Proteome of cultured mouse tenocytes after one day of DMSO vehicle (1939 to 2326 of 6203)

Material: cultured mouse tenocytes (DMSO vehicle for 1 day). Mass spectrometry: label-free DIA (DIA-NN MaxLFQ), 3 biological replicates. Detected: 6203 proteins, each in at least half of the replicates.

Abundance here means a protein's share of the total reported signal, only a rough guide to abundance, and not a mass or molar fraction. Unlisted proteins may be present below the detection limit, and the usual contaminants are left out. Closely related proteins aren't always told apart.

Striatin (Strn): 72 ppm; Adapter Sh3bgrl (Sh3bgrl): 72 ppm; MAP kinase-activated protein kinase 2 (Mapkapk2): 72 ppm; ELKS/Rab6-interacting/CAST family member 1 (Erc1): 72 ppm; Lysosomal acid glucosylceramidase (Gba1): 72 ppm; Small ribosomal subunit protein mS22 (Mrps22): 72 ppm; High mobility group protein B3 (Hmgb3): 72 ppm; Exocyst complex component 4 (Exoc4): 72 ppm; E3 ubiquitin-protein ligase TRIM32 (Trim32): 72 ppm; Protein Red (Ik): 72 ppm; E3 ubiquitin-protein ligase UBR1 (Ubr1): 72 ppm; Bifunctional 3'-phosphoadenosine 5'-phosphosulfate synthase 2 (Papss2): 72 ppm; Vasorin (Vasn): 72 ppm; Phosphatidylinositol 4-phosphate 5-kinase type-1 gamma (Pip5k1c): 71 ppm.
Exosome RNA helicase MTR4 (Mtrex): 71 ppm; Nicotinamide phosphoribosyltransferase (Nampt): 71 ppm; Nucleolar protein 11 (Nol11): 71 ppm; Ankyrin repeat domain-containing protein 17 (Ankrd17): 71 ppm; Double-stranded RNA-specific adenosine deaminase (Adar): 71 ppm; Glyoxylate reductase/hydroxypyruvate reductase (Grhpr): 71 ppm; Zinc finger RNA-binding protein (Zfr): 71 ppm; Interleukin-1 receptor-like 1 (Il1rl1): 71 ppm; ER membrane protein complex subunit 8 (Emc8): 71 ppm; U4/U6 small nuclear ribonucleoprotein Prp31 (Prpf31): 71 ppm; Mannosyl-oligosaccharide glucosidase (Mogs): 71 ppm; FH1/FH2 domain-containing protein 1 (Fhod1): 71 ppm; THO complex subunit 2 (Thoc2): 71 ppm; Dolichyl pyrophosphate Glc1Man9GlcNAc2 alpha-1,3-glucosyltransferase (Alg8): 71 ppm.
Protein HTATIP2 (Htatip2): 71 ppm; Peroxisomal carnitine O-octanoyltransferase (Crot): 71 ppm; E3 ubiquitin-protein ligase ARIH1 (Arih1): 71 ppm; ADP-ribosylation factor GTPase-activating protein 1 (Arfgap1): 71 ppm; Growth factor receptor-bound protein 2 (Grb2): 70 ppm; WD repeat domain phosphoinositide-interacting protein 2 (Wipi2): 70 ppm; Pleckstrin homology-like domain family A member 3 (Phlda3): 70 ppm; Metalloproteinase inhibitor 2 (Timp2): 70 ppm; Delta-1-pyrroline-5-carboxylate dehydrogenase, mitochondrial (Aldh4a1): 70 ppm; Cdc42-interacting protein 4 (Trip10): 70 ppm; V-type proton ATPase subunit G 1 (Atp6v1g1): 70 ppm; Serine/threonine-protein kinase N2 (Pkn2): 70 ppm; Leukocyte surface antigen CD47 (Cd47): 70 ppm; E3 ubiquitin-protein ligase HECTD1 (Hectd1): 70 ppm.
Pyruvate dehydrogenase protein X component, mitochondrial (Pdhx): 70 ppm; Guanine nucleotide-binding protein-like 3 (Gnl3): 70 ppm; Endoplasmic reticulum membrane protein complex subunit 7 (Emc7): 70 ppm; TBC1 domain family member 8B (Tbc1d8b): 70 ppm; Probable ATP-dependent RNA helicase DDX27 (Ddx27): 70 ppm; BRI3-binding protein (Bri3bp): 70 ppm; 5'-nucleotidase domain-containing protein 3 (Nt5dc3): 70 ppm; Isopentenyl-diphosphate Delta-isomerase 1 (Idi1): 70 ppm; Rab11 family-interacting protein 5 (Rab11fip5): 70 ppm; Transmembrane protein 11, mitochondrial (Tmem11): 70 ppm; Peptidyl-tRNA hydrolase 2, mitochondrial (Ptrh2): 70 ppm; Calcium homeostasis endoplasmic reticulum protein (Cherp): 70 ppm; Kinesin-like protein KIF3B (Kif3b): 70 ppm; Microsomal glutathione S-transferase 1 (Mgst1): 69 ppm.
GTPase KRas (Kras): 69 ppm; Protein NipSnap homolog 2 (Nipsnap2): 69 ppm; DNA ligase 1 (Lig1): 69 ppm; E3 ubiquitin-protein ligase UBR5 (Ubr5): 69 ppm; Cytochrome b-245 chaperone 1 (Cybc1): 69 ppm; CTP synthase 2 (Ctps2): 69 ppm; Uncharacterized protein FLJ45252 homolog (Q6PIU9): 69 ppm; ATP synthase F(1) complex subunit delta, mitochondrial (Atp5f1d): 69 ppm; Calcium uniporter protein, mitochondrial (Mcu): 69 ppm; Protein PRRC2A (Prrc2a): 69 ppm; WD40 repeat-containing protein SMU1 (Smu1): 69 ppm; Ubiquitin-fold modifier-conjugating enzyme 1 (Ufc1): 69 ppm; Clathrin light chain A (Clta): 69 ppm; Leucine-rich repeat-containing protein 58 (Lrrc58): 69 ppm.
NHP2-like protein 1 (Snu13): 69 ppm; Probable aminopeptidase NPEPL1 (Npepl1): 68 ppm; Neuropilin-1 (Nrp1): 68 ppm; Something about silencing protein 10 (Utp3): 68 ppm; AH receptor-interacting protein (Aip): 68 ppm; RNA-binding protein NOB1 (Nob1): 68 ppm; von Willebrand factor A domain-containing protein 8 (Vwa8): 68 ppm; Glycerol-3-phosphate phosphatase (Pgp): 68 ppm; Cadherin-2 (Cdh2): 68 ppm; Survival of motor neuron-related-splicing factor 30 (Smndc1): 68 ppm; EF-hand domain-containing protein D2 (Efhd2): 68 ppm; Actin nucleation-promoting factor WASL (Wasl): 68 ppm; Adenosine deaminase (Ada): 68 ppm; CAP-Gly domain-containing linker protein 1 (Clip1): 68 ppm.
Mannan-binding lectin serine protease 1 (Masp1): 68 ppm; FHF complex subunit HOOK interacting protein 2A (Fhip2a): 68 ppm; Tyrosine-protein kinase JAK1 (Jak1): 68 ppm; Peptidyl-prolyl cis-trans isomerase FKBP8 (Fkbp8): 68 ppm; Ethanolamine-phosphate cytidylyltransferase (Pcyt2): 68 ppm; Methylthioribulose-1-phosphate dehydratase (Apip): 68 ppm; EKC/KEOPS complex subunit Tp53rkb (Tp53rkb): 68 ppm; Secretory carrier-associated membrane protein 1 (Scamp1): 68 ppm; Ubiquitin-protein ligase E3C (Ube3c): 68 ppm; La-related protein 4 (Larp4): 68 ppm; THO complex subunit 3 (Thoc3): 67 ppm; ADP-dependent glucokinase (Adpgk): 67 ppm; Lysosomal acid phosphatase (Acp2): 67 ppm; Solute carrier organic anion transporter family member 2A1 (Slco2a1): 67 ppm.
Probable proton-coupled zinc antiporter SLC30A4 (Slc30a4): 67 ppm, found in 2 of 3; Sorting nexin-27 (Snx27): 67 ppm; Metastasis-associated protein MTA1 (Mta1): 67 ppm; HEAT repeat-containing protein 5A (Heatr5a): 67 ppm; CDGSH iron-sulfur domain-containing protein 1 (Cisd1): 67 ppm; NIF3-like protein 1 (Nif3l1): 67 ppm; Serine/threonine-protein kinase Nek4 (Nek4): 67 ppm; NADH dehydrogenase [ubiquinone] 1 alpha subcomplex subunit 6 (Ndufa6): 67 ppm; tRNA N6-adenosine threonylcarbamoyltransferase (Osgep): 67 ppm; Estradiol 17-beta-dehydrogenase 11 (Hsd17b11): 67 ppm; Peptidyl-prolyl cis-trans isomerase FKBP7 (Fkbp7): 67 ppm; tRNA (guanine(6)-N(2))-methyltransferase THUMP3 (Thumpd3): 67 ppm; Golgin subfamily A member 5 (Golga5): 67 ppm; Pyridoxal kinase (Pdxk): 67 ppm.
Immunity-related GTPase family M protein 1 (Irgm1): 67 ppm; NADH dehydrogenase [ubiquinone] iron-sulfur protein 7, mitochondrial (Ndufs7): 67 ppm; Protein transport protein Sec23B (Sec23b): 66 ppm; RNA-binding protein PNO1 (Pno1): 66 ppm; Cytospin-B (Specc1): 66 ppm; Prefoldin subunit 2 (Pfdn2): 66 ppm; Replication protein A 32 kDa subunit (Rpa2): 66 ppm; Polypeptide N-acetylgalactosaminyltransferase 1 (Galnt1): 66 ppm; Mortality factor 4-like protein 2 (Morf4l2): 66 ppm; [Pyruvate dehydrogenase (acetyl-transferring)] kinase isozyme 3, mitochondrial (Pdk3): 66 ppm; Myotrophin (Mtpn): 66 ppm; Epidermal growth factor receptor (Egfr): 66 ppm; Fatty acid desaturase 3 (Fads3): 66 ppm; pre-rRNA 2'-O-ribose RNA methyltransferase FTSJ3 (Ftsj3): 66 ppm.
Ubiquitin-conjugating enzyme E2 K (Ube2k): 66 ppm; Dolichol-phosphate mannosyltransferase subunit 1 (Dpm1): 66 ppm; Protein arginine N-methyltransferase 3 (Prmt3): 66 ppm; Anoctamin-10 (Ano10): 66 ppm; Tight junction protein 2 (Tjp2): 66 ppm; Ectonucleotide pyrophosphatase/phosphodiesterase family member 1 (Enpp1): 66 ppm; 2',5'-phosphodiesterase 12 (Pde12): 66 ppm; Prostaglandin reductase 2 (Ptgr2): 66 ppm; Afamin (Afm): 66 ppm; Pleiotropic regulator 1 (Plrg1): 66 ppm; Prefoldin subunit 3 (Vbp1): 66 ppm; Electrogenic aspartate/glutamate antiporter SLC25A13, mitochondrial (Slc25a13): 66 ppm; Nischarin (Nisch): 66 ppm; Transforming acidic coiled-coil-containing protein 2 (Tacc2): 66 ppm.
DnaJ homolog subfamily C member 11 (Dnajc11): 65 ppm; Cullin-4A (Cul4a): 65 ppm; Small ribosomal subunit protein mS33 (Mrps33): 65 ppm; Beta-1,3-glucosyltransferase (B3glct): 65 ppm; 1-phosphatidylinositol 4,5-bisphosphate phosphodiesterase delta-1 (Plcd1): 65 ppm; Ras-related protein Rab-4B (Rab4b): 65 ppm; Ribonucleoside-diphosphate reductase subunit M2 (Rrm2): 65 ppm; Nestin (Nes): 65 ppm; Rab GTPase-activating protein 1 (Rabgap1): 65 ppm; Paired mesoderm homeobox protein 2 (Prrx2): 65 ppm; MOB kinase activator 1B (Mob1b/Mob1a): 65 ppm; Syntaxin-5 (Stx5): 65 ppm; Phosphatidylinositol 5-phosphate 4-kinase type-2 beta (Pip4k2b): 65 ppm; Quinone oxidoreductase (Cryz): 65 ppm.
[F-actin]-monooxygenase MICAL1 (Mical1): 65 ppm; Integral membrane protein 2B (Itm2b): 65 ppm; Elongator complex protein 1 (Elp1): 65 ppm; Serine/threonine-protein phosphatase 6 catalytic subunit (Ppp6c): 65 ppm; Small ribosomal subunit protein mS26 (Mrps26): 65 ppm; Solute carrier family 12 member 4 (Slc12a4): 65 ppm; Ankyrin-3 (Ank3): 65 ppm; RNA-binding protein Ro60 (RO60): 65 ppm; Tissue factor (F3): 65 ppm; Porphobilinogen deaminase (Hmbs): 65 ppm; Guanine nucleotide-exchange factor SEC12 (Preb): 65 ppm; Nucleolar transcription factor 1 (Ubtf): 64 ppm; Endothelial protein C receptor (Procr): 64 ppm; Zinc finger FYVE domain-containing protein 16 (Zfyve16): 64 ppm.
Ferritin light chain 1 (Ftl1): 64 ppm; Serine/threonine-protein kinase SIK3 (Sik3): 64 ppm; AP-1 complex subunit sigma-1A (Ap1s1): 64 ppm; Swi5-dependent recombination DNA repair protein 1 homolog (Sfr1): 64 ppm; Gasdermin-D (Gsdmd): 64 ppm; BUB3-interacting and GLEBS motif-containing protein ZNF207 (Znf207): 64 ppm; General transcription factor IIF subunit 2 (Gtf2f2): 64 ppm; Multidrug resistance-associated protein 1 (Abcc1): 64 ppm; Ubiquitin conjugation factor E4 B (Ube4b): 64 ppm; Protein O-glucosyltransferase 2 (Poglut2): 64 ppm; Exopolyphosphatase PRUNE1 (Prune1): 64 ppm; Lysosomal Pro-X carboxypeptidase (Prcp): 64 ppm; Glutamine amidotransferase-like class 1 domain-containing protein 3, mitochondrial (Gatd3): 64 ppm; Caspase-8 (Casp8): 64 ppm.
E3 ubiquitin-protein ligase TRIP12 (Trip12): 64 ppm; Transportin-3 (Tnpo3): 64 ppm; Aldehyde dehydrogenase family 3 member A2 (Aldh3a2): 63 ppm; Integrin alpha-11 (Itga11): 63 ppm; Arf-GAP with GTPase, ANK repeat and PH domain-containing protein 3 (Agap3): 63 ppm; Deoxyguanosine kinase, mitochondrial (Dguok): 63 ppm; Serine/threonine-protein kinase tousled-like 2 (Tlk2): 63 ppm; Lamin-B2 (Lmnb2): 63 ppm; Protein LSM14 homolog A (Lsm14a): 63 ppm; Isochorismatase domain-containing protein 1 (Isoc1): 63 ppm; Ribosome quality control complex subunit TCF25 (Tcf25): 63 ppm; WASH complex subunit 4 (Washc4): 63 ppm; Geranylgeranyl transferase type-2 subunit alpha (Rabggta): 63 ppm; DNA-directed RNA polymerases I and III subunit RPAC1 (Polr1c): 63 ppm.
5'-3' exoribonuclease 1 (Xrn1): 63 ppm; Ubiquitin-conjugating enzyme E2 R2 (Ube2r2): 63 ppm; Dipeptidyl peptidase 2 (Dpp7): 63 ppm; RNA-binding protein FXR2 (Fxr2): 63 ppm; Terminal uridylyltransferase 7 (Tut7): 63 ppm; Golgi reassembly-stacking protein 2 (Gorasp2): 63 ppm; E3 ubiquitin-protein ligase NEDD4-like (Nedd4l): 63 ppm; Metalloreductase STEAP3 (Steap3): 63 ppm; Serum paraoxonase/lactonase 3 (Pon3): 63 ppm; Telomerase RNA component interacting RNase (Trir): 63 ppm; Palmitoyltransferase ZDHHC20 (Zdhhc20): 63 ppm; Arf-GAP with coiled-coil, ANK repeat and PH domain-containing protein 2 (Acap2): 63 ppm; Syntaxin-4 (Stx4): 63 ppm; Proteasome assembly chaperone 2 (Psmg2): 63 ppm.
TRPM8 channel-associated factor 2 (Tcaf2): 62 ppm; Sorting and assembly machinery component 50 homolog (Samm50): 62 ppm; Guanine nucleotide-binding protein G(I)/G(S)/G(O) subunit gamma-12 (Gng12): 62 ppm; Erlin-1 (Erlin1): 62 ppm; Cell growth-regulating nucleolar protein (Lyar): 62 ppm; Sterol carrier protein 2 (Scp2): 62 ppm; Dynactin subunit 4 (Dctn4): 62 ppm; Microfibrillar-associated protein 1A (Mfap1a/Mfap1b): 62 ppm; NADH dehydrogenase [ubiquinone] 1 alpha subcomplex subunit 12 (Ndufa12): 62 ppm; 1-phosphatidylinositol 4,5-bisphosphate phosphodiesterase beta-3 (Plcb3): 62 ppm; X-ray repair cross-complementing protein 6 (Xrcc6): 62 ppm; Atlastin-2 (Atl2): 62 ppm; Ribosome quality control complex subunit NEMF (Nemf): 62 ppm; 14 kDa phosphohistidine phosphatase (Phpt1): 62 ppm.
UPF0461 protein C5orf24 homolog (Q80X32): 62 ppm; Ectonucleotide pyrophosphatase/phosphodiesterase family member 3 (Enpp3): 62 ppm, found in 2 of 3; Flap endonuclease 1 (Fen1): 62 ppm; Guanine deaminase (Gda): 62 ppm; Pleckstrin homology domain-containing family F member 1 (Plekhf1): 62 ppm; Propionyl-CoA carboxylase beta chain, mitochondrial (Pccb): 62 ppm; Alpha-N-acetylgalactosaminidase (Naga): 62 ppm; Leucine zipper protein 1 (Luzp1): 62 ppm; Cyclin-G-associated kinase (Gak): 62 ppm; Nucleoporin NDC1 (Ndc1): 62 ppm; Caspase-6 (Casp6): 62 ppm; Protein diaphanous homolog 1 (Diaph1): 62 ppm; Serine palmitoyltransferase 2 (Sptlc2): 62 ppm; Zinc finger protein ZPR1 (Zpr1): 62 ppm.
5'-nucleotidase (Nt5e): 61 ppm; Nuclear pore complex protein Nup50 (Nup50): 61 ppm; 45 kDa calcium-binding protein (Sdf4): 61 ppm; High affinity cAMP-specific and IBMX-insensitive 3',5'-cyclic phosphodiesterase 8A (Pde8a): 61 ppm; Vesicle-associated membrane protein-associated protein B (Vapb): 61 ppm; Septin-8 (Septin8): 61 ppm; Small nuclear ribonucleoprotein F (Snrpf): 61 ppm; Replication factor C subunit 4 (Rfc4): 61 ppm; Very-long-chain (3R)-3-hydroxyacyl-CoA dehydratase 3 (Hacd3): 61 ppm; Regulator of microtubule dynamics protein 3 (Rmdn3): 61 ppm; Beta-2-syntrophin (Sntb2): 61 ppm; Elongin-C (Eloc): 61 ppm; Carnitine O-palmitoyltransferase 1, liver isoform (Cpt1a): 61 ppm; Large ribosomal subunit protein mL44 (Mrpl44): 61 ppm.
1-acyl-sn-glycerol-3-phosphate acyltransferase delta (Agpat4): 61 ppm; Chloride intracellular channel protein 6 (Clic6): 61 ppm; Large ribosomal subunit protein uL11m (Mrpl11): 61 ppm; Ribosomal RNA small subunit methyltransferase NEP1 (Emg1): 61 ppm; Astrocytic phosphoprotein PEA-15 (Pea15): 61 ppm; Torsin-1B (Tor1b): 61 ppm; Peroxisomal membrane protein PEX14 (Pex14): 61 ppm; La-related protein 7 (Larp7): 60 ppm; Citramalyl-CoA lyase, mitochondrial (Clybl): 60 ppm; ATP-dependent RNA helicase DHX29 (Dhx29): 60 ppm; EEF1A lysine methyltransferase 1 (Eef1akmt1): 60 ppm; Parafibromin (Cdc73): 60 ppm; Endonuclease domain-containing 1 protein (Endod1): 60 ppm; WD repeat-containing protein 75 (Wdr75): 60 ppm.
Ubiquitin carboxyl-terminal hydrolase 8 (Usp8): 60 ppm; Peptide-N(4)-(N-acetyl-beta-glucosaminyl)asparagine amidase (Ngly1): 60 ppm; GRB10-interacting GYF protein 2 (Gigyf2): 60 ppm; Lactoylglutathione lyase (Glo1): 60 ppm; Dipeptidyl peptidase 9 (Dpp9): 60 ppm; Coiled-coil domain-containing protein 134 (Ccdc134): 60 ppm; Deubiquitinase OTUD6B (Otud6b): 60 ppm; Protein NipSnap homolog 3B (Nipsnap3b): 60 ppm; Nesprin-1 (Syne1): 60 ppm; Rho guanine nucleotide exchange factor 7 (Arhgef7): 60 ppm; Cilia- and flagella-associated protein 20 (Cfap20): 60 ppm; Guanine nucleotide-binding protein subunit alpha-13 (Gna13): 60 ppm; Ubiquitin carboxyl-terminal hydrolase 10 (Usp10): 60 ppm; Transcription factor COE2 (Ebf2): 60 ppm.
DNA-directed RNA polymerases I, II, and III subunit RPABC1 (Polr2e): 60 ppm; Large proline-rich protein BAG6 (Bag6): 60 ppm; Alpha-adducin (Add1): 60 ppm; Protein YIPF4 (Yipf4): 60 ppm; Transducin beta-like protein 2 (Tbl2): 59 ppm; Nuclear receptor coactivator 5 (Ncoa5): 59 ppm; BTB/POZ domain-containing adapter for CUL3-mediated RhoA degradation protein 3 (Kctd10): 59 ppm; Anaphase-promoting complex subunit 4 (Anapc4): 59 ppm; Phosphoribosyl pyrophosphate synthase-associated protein 1 (Prpsap1): 59 ppm; Mothers against decapentaplegic homolog 3 (Smad3): 59 ppm; Synaptosomal-associated protein 47 (Snap47): 59 ppm; Replication factor C subunit 1 (Rfc1): 59 ppm; Thioredoxin domain-containing protein 9 (Txndc9): 59 ppm; DNA-directed RNA polymerase II subunit RPB1 (Polr2a): 59 ppm.
Large ribosomal subunit protein mL45 (Mrpl45): 59 ppm; Delta-sarcoglycan (Sgcd): 59 ppm; Partner of Y14 and mago (Pym1): 59 ppm; Inactive tyrosine-protein kinase PEAK1 (Peak1): 59 ppm; Alpha-ketoglutarate-dependent dioxygenase FTO (Fto): 59 ppm; Lysophospholipid acyltransferase 5 (Lpcat3): 59 ppm; Paraspeckle component 1 (Pspc1): 59 ppm; Galactose mutarotase (Galm): 59 ppm; Splicing factor 3A subunit 2 (Sf3a2): 59 ppm; Proteasome activator complex subunit 2 (Psme2): 59 ppm; SWI/SNF complex subunit SMARCC1 (Smarcc1): 59 ppm; N-terminal kinase-like protein (Scyl1): 59 ppm; Semaphorin-3A (Sema3a): 59 ppm; Neurogenic locus notch homolog protein 2 (Notch2): 59 ppm.
Dynamin-like GTPase OPA1, mitochondrial (Opa1): 59 ppm; Signal transducer and activator of transcription 1 (Stat1): 59 ppm; Sorting nexin-18 (Snx18): 59 ppm; Proline-, glutamic acid- and leucine-rich protein 1 (Pelp1): 59 ppm; Neurabin-2 (Ppp1r9b): 58 ppm; Arf-GAP with SH3 domain, ANK repeat and PH domain-containing protein 1 (Asap1): 58 ppm; Lipoamide acyltransferase component of branched-chain alpha-keto acid dehydrogenase complex, mitochondrial (Dbt): 58 ppm; Plexin domain-containing protein 2 (Plxdc2): 58 ppm; Rab3 GTPase-activating protein catalytic subunit (Rab3gap1): 58 ppm; Tenascin (Tnc): 58 ppm; Serine/threonine-protein kinase RIO3 (Riok3): 58 ppm; RalBP1-associated Eps domain-containing protein 1 (Reps1): 58 ppm; Ubiquitin-like-conjugating enzyme ATG3 (Atg3): 58 ppm; Osteoclast-stimulating factor 1 (Ostf1): 58 ppm.
Surfeit locus protein 6 (Surf6): 58 ppm; Zinc finger protein 37 (Zfp37): 58 ppm; Propionyl-CoA carboxylase alpha chain, mitochondrial (Pcca): 58 ppm; Protein NDRG3 (Ndrg3): 58 ppm; TBC1 domain family member 2A (Tbc1d2): 58 ppm; Protein prune homolog 2 (Prune2): 58 ppm; Nuclear transport factor 2 (Nutf2): 58 ppm; E3 ubiquitin-protein ligase BRE1B (Rnf40): 58 ppm; Rho GTPase-activating protein 17 (Arhgap17): 58 ppm; Unconventional myosin-XVIIIa (Myo18a): 58 ppm; Tyrosine-protein phosphatase non-receptor type 12 (Ptpn12): 58 ppm; Cytokine receptor-like factor 3 (Crlf3): 57 ppm; Xanthine dehydrogenase/oxidase (Xdh): 57 ppm; U4/U6.U5 tri-snRNP-associated protein 1 (Sart1): 57 ppm.
ADP-ribosylation factor-binding protein GGA1 (Gga1): 57 ppm; Epidermal growth factor receptor substrate 15-like 1 (Eps15l1): 57 ppm; Vacuolar-sorting protein SNF8 (Snf8): 57 ppm; Small ribosomal subunit protein bS6m (Mrps6): 57 ppm; Endoplasmic reticulum metallopeptidase 1 (Ermp1): 57 ppm; Elongation factor-like GTPase 1 (Efl1): 57 ppm; Equilibrative nucleoside transporter 1 (Slc29a1): 57 ppm; Protein AATF (Aatf): 57 ppm; Lysosomal acid lipase/cholesteryl ester hydrolase (Lipa): 57 ppm; 1-phosphatidylinositol 4,5-bisphosphate phosphodiesterase gamma-1 (Plcg1): 57 ppm; Ribosome biogenesis protein BOP1 (Bop1): 57 ppm; Enolase-phosphatase E1 (Enoph1): 57 ppm; AP2-associated protein kinase 1 (Aak1): 57 ppm; SAFB-like transcription modulator (Sltm): 57 ppm.
CDK5 regulatory subunit-associated protein 3 (Cdk5rap3): 57 ppm; SUN domain-containing ossification factor (Suco): 57 ppm; SH2/SH3 adapter protein Nck1 (Nck1): 57 ppm; MLV-related proviral Env polyprotein (P10404): 57 ppm; CDP-diacylglycerol--inositol 3-phosphatidyltransferase (Cdipt): 57 ppm; STE20/SPS1-related proline-alanine-rich protein kinase (Stk39): 57 ppm; N-alpha-acetyltransferase 30 (Naa30): 57 ppm; Dual E2 ubiquitin-conjugating enzyme/E3 ubiquitin-protein ligase BIRC6 (Birc6): 57 ppm; Protein S100-A10 (S100a10): 57 ppm; Coiled-coil domain-containing protein 25 (Ccdc25): 57 ppm; 3-hydroxyisobutyryl-CoA hydrolase, mitochondrial (Hibch): 57 ppm; Diphosphomevalonate decarboxylase (Mvd): 56 ppm; Ras-related protein R-Ras (Rras): 56 ppm; 72 kDa type IV collagenase (Mmp2): 56 ppm.
SH3 and PX domain-containing protein 2A (Sh3pxd2a): 56 ppm; Nucleoporin Nup37 (Nup37): 56 ppm; RRP12-like protein (Rrp12): 56 ppm; Coiled-coil domain-containing protein 43 (Ccdc43): 56 ppm; Exocyst complex component 3 (Exoc3): 56 ppm; NAD-dependent protein deacetylase sirtuin-2 (Sirt2): 56 ppm; WASH complex subunit 1 (Washc1): 56 ppm; Peroxidasin homolog (Pxdn): 56 ppm; ATP synthase F(0) complex subunit k, mitochondrial (Atp5mk): 56 ppm; 1-phosphatidylinositol 4,5-bisphosphate phosphodiesterase eta-1 (Plch1): 56 ppm; Vacuolar fusion protein CCZ1 homolog (Ccz1): 56 ppm; Rab-like protein 3 (Rabl3): 56 ppm; BAG family molecular chaperone regulator 3 (Bag3): 56 ppm; N-acetylgalactosaminyltransferase 7 (Galnt7): 56 ppm.
Rabankyrin-5 (Ankfy1): 56 ppm; CD81 antigen (Cd81): 56 ppm; Cilia- and flagella-associated protein 418 (Cfap418): 56 ppm; Myeloid differentiation primary response protein MyD88 (Myd88): 56 ppm; Lysosomal protective protein (Ctsa): 56 ppm; Anillin (Anln): 56 ppm; Protein transport protein Sec16A (Sec16a): 56 ppm; Myosin light chain kinase, smooth muscle (Mylk): 55 ppm; DNA mismatch repair protein Msh2 (Msh2): 55 ppm; Galactocerebrosidase (Galc): 55 ppm.